**Cricetulus griseus ITPA (Inosine triphosphate pyrophosphatase)**

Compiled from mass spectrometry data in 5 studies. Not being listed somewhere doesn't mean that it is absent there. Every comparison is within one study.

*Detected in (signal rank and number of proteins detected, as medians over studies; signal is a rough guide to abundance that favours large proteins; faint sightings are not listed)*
- V79 cells | #1100 of 2200 (1 study)
- CHO cells | #830 of 1200 (1 study)
- CHO-K1 cells | #3000 of 4400 (3 studies, 1600 to 3500)

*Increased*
- concentrated feed (hyperosmolality) vs control medium addition, day 6 [CHO DP-12 cells in fed-batch suspension culture, day 6]: 1.7-fold (n=4)
- stationary phase (168 h) vs exponential growth phase (96 h) [non-antibody-producing CHO-K1GS cells grown in shake-flask culture]: 1.5-fold (n=4)